Title: Sus scrofa EIPR1 EARP and GARP complex-interacting protein 1

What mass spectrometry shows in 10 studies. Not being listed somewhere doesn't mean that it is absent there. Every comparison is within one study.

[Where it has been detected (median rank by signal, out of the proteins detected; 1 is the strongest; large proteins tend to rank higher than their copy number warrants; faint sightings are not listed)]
  caudate nucleus — #1800 of 5100 (1 study)
  pituitary gland — #2100 of 6400 (1 study)
  cerebral cortex — #1800 of 4600 (1 study)
  pancreas — #2300 of 6500 (2 studies, 2200 to 2300)
  pancreatic ductal organoids — #3100 of 8300 (1 study)
  liver — #2600 of 5600 (1 study)
  lung — #3200 of 6100 (1 study)
  endometrium — #3300 of 5100 (1 study)
  lung — #3100 of 4600 (1 study)
  right ventricle — #3400 of 5000 (1 study)
  left atrium — #3600 of 5200 (1 study)